**Danio rerio nup88 (Nucleoporin 88)**

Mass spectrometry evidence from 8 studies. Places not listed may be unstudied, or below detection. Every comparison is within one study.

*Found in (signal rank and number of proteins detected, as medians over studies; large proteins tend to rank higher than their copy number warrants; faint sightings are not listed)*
  sperm [no. 1100 of 4700 (1 study)]
  brain [no. 490 of 800 (1 study)]
  retina [no. 670 of 1300 (1 study)]
  embryo [no. 2700 of 5700 (2 studies, 1500 to 4000)]
  liver [no. 2900 of 5200 (1 study)]
  larval trunk [no. 3600 of 6800 (1 study)]
  PAC2 cells [no. 3500 of 6400 (1 study)]

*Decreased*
  zebrafish PAC2 embryonic cell line cultured cells; day 14 (stationary phase) vs day 8 (exponential phase): 1.6-fold (n=4)